Title: M6PR, Mannose-6-phosphate receptor, cation dependent, Canis lupus [E2R4C1]

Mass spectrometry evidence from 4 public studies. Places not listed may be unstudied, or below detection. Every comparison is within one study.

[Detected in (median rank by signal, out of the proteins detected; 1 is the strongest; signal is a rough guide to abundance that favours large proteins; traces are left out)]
  mammary tumor; no. 620 of 2000 (1 study)
  endothelial colony-forming cells; no. 2300 of 7200 (1 study)

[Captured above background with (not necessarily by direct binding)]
  anti-GFP pull-downs from MDCK-C7 cells expressing tagged human claudins or GFP; claudin 11 pull-down vs GFP alone: 2.9-fold (n=4)
  anti-GFP pull-downs from MDCK-C7 cells expressing tagged human claudins or GFP; claudin 12 pull-down vs GFP alone: quantified only in Claudin 12 (n=4)
  anti-GFP pull-downs from MDCK-C7 cells expressing tagged human claudins or GFP; claudin 14 pull-down vs GFP alone: 2.2-fold (n=4)
  streptavidin pull-downs of APEX2 proximity-labelled proteins from MDCK-II cells; Pals1-APEX2-EGFP with H2O2 (0 min) vs no-peroxide control: quantified only in Pals1 0 min (n=3)